Protein MAK16 homolog (MAK16), Sus scrofa

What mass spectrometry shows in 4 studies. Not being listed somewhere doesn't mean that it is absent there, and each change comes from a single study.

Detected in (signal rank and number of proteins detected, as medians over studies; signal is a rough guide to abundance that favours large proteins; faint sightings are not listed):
- pancreatic ductal organoids | no. 2300 of 8300 (1 study)
- pituitary gland | no. 3200 of 6400 (1 study)
- liver | no. 3300 of 5600 (1 study)
- pancreas | no. 4300 of 6900 (1 study)